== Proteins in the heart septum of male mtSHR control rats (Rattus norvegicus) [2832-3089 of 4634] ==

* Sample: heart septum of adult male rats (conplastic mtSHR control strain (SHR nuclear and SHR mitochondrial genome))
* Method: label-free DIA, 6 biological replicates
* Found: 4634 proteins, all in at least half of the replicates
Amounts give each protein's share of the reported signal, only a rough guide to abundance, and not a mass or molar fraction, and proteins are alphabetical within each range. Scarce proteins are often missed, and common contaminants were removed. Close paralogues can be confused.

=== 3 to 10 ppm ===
* AABR07034730.2, Ig-like domain-containing protein
* AABR07053065.1, riboflavin kinase
* AABR07065823.2, Ig-like domain-containing protein
* Abhd18, Protein ABHD18
* Acin1, Apoptotic chromatin condensation inducer 1
* Acox2, Peroxisomal acyl-coenzyme A oxidase 2
* Acox3, Peroxisomal acyl-coenzyme A oxidase 3
* Actn3, Actinin alpha 3
* Adck5, AarF domain containing kinase 5
* Adcy5, Adenylate cyclase type 5
* Adipoq, 30 kDa adipocyte complement-related protein
* Adrm1, Proteasomal ubiquitin receptor ADRM1
* Aif1l, Allograft inflammatory factor 1-like
* Akap6, A-kinase anchor protein 6
* Akr1e2, 1,5-anhydro-D-fructose reductase
* Alg2, Alpha-1,3/1,6-mannosyltransferase ALG2
* Alpk3, non-specific serine/threonine protein kinase
* Aplp2, Amyloid beta precursor like protein 2
* Apoc4, Apolipoprotein C-IV
* Arhgap21, Rho GTPase activating protein 21
* Arpin, Arpin
* Aspscr1, ASPSCR1 tether for SLC2A4, UBX domain containing
* Atl3, Atlastin-3
* Atp13a1, Endoplasmic reticulum transmembrane helix translocase
* Atp23, Mitochondrial inner membrane protease ATP23
* Atp2b4, Plasma membrane calcium-transporting ATPase 4
* Atp6ap1, V-type proton ATPase subunit S1
* Baz1b, Bromodomain adjacent to zinc finger domain, 1B
* Bcl2l1, Bcl-2-like protein 1
* Bicd2, BICD cargo adaptor 2
* C2, Complement C2
* Cad, CAD protein
* Ccny, Cyclin Y
* Cd2ap, CD2-associated protein
* Cd300lg, Cd300 molecule-like family member G
* Cdc37l1, Hsp90 co-chaperone Cdc37-like 1
* Cdc42ep1, Cdc42 effector protein 1
* Cenpv, Centromere protein V
* Chmp1b2, Similar to RIKEN cDNA 2610002M06
* Ciao2b, Cytosolic iron-sulfur assembly component 2B
* Clec2d11, C-type lectin domain family 2 member D11
* Cobl, Protein cordon-bleu
* Col6a6, Collagen type VI alpha 6 chain
* Cox11, Cytochrome c oxidase copper chaperone COX11
* Csdc2, Cold shock domain-containing protein C2
* Dars2, Aspartate--tRNA ligase, mitochondrial
* Ddx3y, RNA helicase
* Dhps, Deoxyhypusine synthase
* Dnaja1, DnaJ homolog subfamily A member 1
* Dnajb1, DnaJ heat shock protein family (Hsp40) member B1
* Dnajc19, Mitochondrial import inner membrane translocase subunit TIM14
* Dr1, Protein Dr1
* Drap1, Dr1-associated corepressor
* Edc4, Enhancer of mRNA-decapping protein 4
* Eef1e1, Eukaryotic translation elongation factor 1 epsilon 1
* Egln1, Egl nine homolog 1
* Eif2b4, Translation initiation factor eIF2B subunit delta
* Eif2s3, Eukaryotic translation initiation factor 2 subunit 3, X-linked
* Elmo2, Engulfment and cell motility 2
* Emc7, ER membrane protein complex subunit 7
* Emc8, ER membrane protein complex subunit 8
* Enoph1, Enolase-phosphatase E1
* Enpp1, Ectonucleotide pyrophosphatase/phosphodiesterase family member 1
* ENSRNOG00000062475, Ig-like domain-containing protein
* ENSRNOG00000065040, Ig-like domain-containing protein
* Eny2, Transcription and mRNA export factor ENY2
* Epn1, Epsin-1
* Eps15, Epidermal growth factor receptor pathway substrate 15
* Erbin, Erbb2 interacting protein
* Eri3, ERI1 exoribonuclease family member 3
* Exoc3, Exocyst complex component 3
* F13a1, Coagulation factor XIII A chain
* Fam98b, Family with sequence similarity 98, member B
* Fbxo22, F-box protein 22
* Focad, Focadhesin
* Gabarapl2, Gamma-aminobutyric acid receptor-associated protein-like 2
* Gapvd1, GTPase activating protein and VPS9 domains 1
* Gar1, H/ACA ribonucleoprotein complex subunit 1
* Gbp6-ps2, Similar to guanylate binding protein family, member 6
* Gdpd1, Lysophospholipase D GDPD1
* Gnb5, Guanine nucleotide-binding protein subunit beta-5
* Golga2, Golgin subfamily A member 2
* Golga4, Golgin subfamily A member 4
* Gtf2i, General transcription factor II-I
* Guf1, GTP binding elongation factor GUF1
* H1-1, Histone H1.1
* Habp4, Intracellular hyaluronan-binding protein 4
* Hcfc1, Host cell factor 1
* Hdac2, Histone deacetylase 2
* Hdhd2, Haloacid dehalogenase-like hydrolase domain-containing protein 2
* Hgs, Hepatocyte growth factor-regulated tyrosine kinase substrate
* Hikeshi, Protein Hikeshi
* Hip1, Huntingtin interacting protein 1
* Hmgb3, High mobility group box 3
* Hmgcs2, Hydroxymethylglutaryl-CoA synthase, mitochondrial
* Hook3, Hook microtubule-tethering protein 3
* Ifit3, Interferon-induced protein with tetratricopeptide repeats 3
* Igfals, Insulin-like growth factor-binding protein complex acid labile subunit
* Insr, Insulin receptor
* Ipo4, Importin 4
* Isyna1, Inositol-3-phosphate synthase 1
* Itih5, Inter-alpha-trypsin inhibitor heavy chain 5
* Kif21a, Kinesin family member 21A
* Klc4, Kinesin light chain 4
* Klhl22, Kelch-like protein 22
* Klhl40, Kelch-like family member 40
* Kpna2, Importin subunit alpha
* Kras, GTPase KRas
* Kti12, Protein KTI12 homolog
* Lamtor5, Ragulator complex protein LAMTOR5
* Larp1, La ribonucleoprotein 1, translational regulator
* Lbh, Protein LBH
* Lclat1, Lysocardiolipin acyltransferase 1
* Lgals3, Galectin-3
* Lipa, Lysosomal acid lipase/cholesteryl ester hydrolase
* Lpin1, phosphatidate phosphatase
* Lrrc1, Leucine rich repeat containing 1
* Luc7l2, LUC7-like 2 pre-mRNA splicing factor
* Lyrm2, LYR motif-containing protein 2
* Map3k5, mitogen-activated protein kinase kinase kinase
* Mark3, MAP/microtubule affinity-regulating kinase 3
* Mfap2, Microfibril associated protein 2
* Mief1, Mitochondrial dynamics protein MID51
* Miga2, Mitoguardin 2
* Mlst8, Target of rapamycin complex subunit LST8
* Mob1a, MOB kinase activator 1A
* Mogs, Mannosyl-oligosaccharide glucosidase
* Mpv17, Mitochondrial inner membrane protein Mpv17
* Mrpl55, Mitochondrial ribosomal protein L55
* Mrps11, Mitochondrial ribosomal protein S11
* Mrps14, Mitochondrial ribosomal protein S14
* Mrps2, Mitochondrial ribosomal protein S2
* Mthfs, 5-formyltetrahydrofolate cyclo-ligase
* Mtpap, Mitochondrial poly(A) polymerase
* Mtus1, Microtubule-associated tumor suppressor 1 homolog
* Mybbp1a, Myb-binding protein 1A
* Myot, Myotilin
* Naa11, N-alpha-acetyltransferase 11
* Naa25, N-alpha-acetyltransferase 25, NatB auxiliary subunit
* Naa50, N-alpha-acetyltransferase 50
* Nagk, N-acetyl-D-glucosamine kinase
* Nbas, NBAS subunit of NRZ tethering complex
* Ncald, Neurocalcin-delta
* Ndrg1, Protein NDRG1
* Ndufaf5, Arginine-hydroxylase NDUFAF5, mitochondrial
* Ngly1, Peptide-N(4)-(N-acetyl-beta-glucosaminyl)asparagine amidase
* Nrbp2, Nuclear receptor binding protein 2
* Nt5c3b, 7-methylguanosine phosphate-specific 5'-nucleotidase
* Nudt16, U8 snoRNA-decapping enzyme
* Nudt21, Cleavage and polyadenylation specificity factor subunit 5
* Nup153, Nuclear pore complex protein Nup153
* Oma1, Metalloendopeptidase OMA1, mitochondrial
* Ormdl3, ORM1-like protein 3
* Osbpl11, Oxysterol-binding protein
* Osbpl6, Oxysterol-binding protein
* Osbpl9, Oxysterol-binding protein
* Otud4, ubiquitinyl hydrolase 1
* Pank2, Pantothenate kinase 2
* Pcid2, PCI domain-containing protein 2
* Pck2, phosphoenolpyruvate carboxykinase (GTP)
* Pfas, phosphoribosylformylglycinamidine synthase
* Pgrmc1, Membrane-associated progesterone receptor component 1
* Phkb, Phosphorylase b kinase regulatory subunit
* Pip4k2c, Phosphatidylinositol 5-phosphate 4-kinase type-2 gamma
* Plekha6, Pleckstrin homology domain containing A6
* Plin2, Perilipin
* Pnkd, PNKD metallo-beta-lactamase domain containing
* Pofut2, GDP-fucose protein O-fucosyltransferase 2
* Poglut3, Protein O-glucosyltransferase 3
* Ppp2r1b, Serine/threonine-protein phosphatase 2A 65 kDa regulatory subunit A beta isoform
* Prkag2, Protein kinase AMP-activated non-catalytic subunit gamma 2
* Prkcd, Protein kinase C delta type
* Prkd1, Serine/threonine-protein kinase D1
* Prrc2c, Proline-rich coiled-coil 2C
* Psmb10, Proteasome subunit beta type-10
* Ptgfrn, Prostaglandin F2 receptor negative regulator
* Ptp4a2, Protein tyrosine phosphatase type IVA 2
* Rabggtb, Geranylgeranyl transferase type-2 subunit beta
* Ralgapb, Ral GTPase-activating protein subunit beta
* Rbpms2, RNA binding protein, mRNA processing factor 2
* Rem1, GTP-binding protein
* RGD1560212, N-terminal amino-acid N(alpha)-acetyltransferase NatA
* Rhob, Rho-related GTP-binding protein RhoB
* Rilp, Rab interacting lysosomal protein
* Rnls, Renalase
* Ro60, Ro60, Y RNA binding protein
* Rock1, Rho-associated protein kinase 1
* Rptor, Regulatory associated protein of MTOR, complex 1
* Samhd1, Deoxynucleoside triphosphate triphosphohydrolase SAMHD1
* Sart3, Spliceosome associated factor 3, U4/U6 recycling protein
* Scamp2, Secretory carrier-associated membrane protein
* Sdcbp, Syntenin-1
* Sec61a1, Protein transport protein Sec61 subunit alpha isoform 1
* Serpina10, Protein Z-dependent protease inhibitor
* Sfxn1, Sideroflexin-1
* Sh3glb2, Endophilin-B2
* Skic2, Ski2 like RNA helicase
* Slfn5, Schlafen family member 5
* Snrpb2, Small nuclear ribonucleoprotein polypeptide B2
* Snrpd1, Small nuclear ribonucleoprotein Sm D1
* Sparc, SPARC
* Spcs3, Signal peptidase complex subunit 3
* Sqstm1, Sequestosome-1
* Srp68, Signal recognition particle subunit SRP68
* Stmn2, Stathmin-2
* Strip1, Striatin-interacting protein 1
* Stx16, Syntaxin 16
* Stx8, Syntaxin-8
* Syn2, Synapsin-2
* Tanc1, Protein TANC1
* Tbc1d9b, TBC1 domain family member 9B
* Tbcd, Tubulin-specific chaperone D
* Tbce, Tubulin-specific chaperone E
* Tcea1, Transcription elongation factor A protein 1
* Tha1, Similar to threonine aldolase 1
* Thbd, Thrombomodulin
* Thy1, Thy-1 membrane glycoprotein
* Tial1, Tia1 cytotoxic granule-associated RNA binding protein-like 1
* Tmem120a, Transmembrane protein 120A
* Tmem126b, Complex I assembly factor TMEM126B, mitochondrial
* Tmem177, Transmembrane protein 177
* Tnpo2, Transportin 2
* Tnpo3, Transportin 3
* Top1, DNA topoisomerase 1
* Tor1aip2, Torsin-1A-interacting protein 2
* Tpr, Nucleoprotein TPR
* Trafd1, TRAF-type zinc finger domain-containing protein 1
* Trappc10, Trafficking protein particle complex subunit 10
* Trappc12, Trafficking protein particle complex subunit 12
* Trappc2l, Trafficking protein particle complex subunit 2-like protein
* Trappc9, Trafficking protein particle complex subunit 9
* Trim55, Tripartite motif-containing protein 55
* Triobp, TRIO and F-actin binding protein
* Ttc19, Tetratricopeptide repeat protein 19, mitochondrial
* Tubg1, Tubulin gamma-1 chain
* Txnrd3, thioredoxin-disulfide reductase
* Uba6, E1 ubiquitin-activating enzyme
* Ube2f, NEDD8-conjugating enzyme UBE2F
* Ube2h, E2 ubiquitin-conjugating enzyme
* Ube4a, Ubiquitin conjugation factor E4 A
* Ubqln1, Ubiquilin-1
* Ubr3, E3 ubiquitin-protein ligase
* Ufc1, Ubiquitin-fold modifier-conjugating enzyme 1
* Urod, Uroporphyrinogen decarboxylase
* Uros, uroporphyrinogen-III synthase
* Usp10, Ubiquitin carboxyl-terminal hydrolase 10
* Usp46, Ubiquitin carboxyl-terminal hydrolase 46
* Vamp7, Vesicle-associated membrane protein 7
* Vcan, Versican core protein
* Vldlr, Very low-density lipoprotein receptor
* Wdr13, Uncharacterized protein
* Wdsub1, WD repeat, SAM and U-box domain-containing protein 1
* Wipi2, WD repeat domain phosphoinositide-interacting protein 2
* Xpnpep2, Xaa-Pro aminopeptidase 2
* Yme1l1, ATP-dependent zinc metalloprotease YME1L1
* Yy1, Transcription factor YY1
* Zbtb8os, Protein archease
* Zng1, Zinc-regulated GTPase metalloprotein activator 1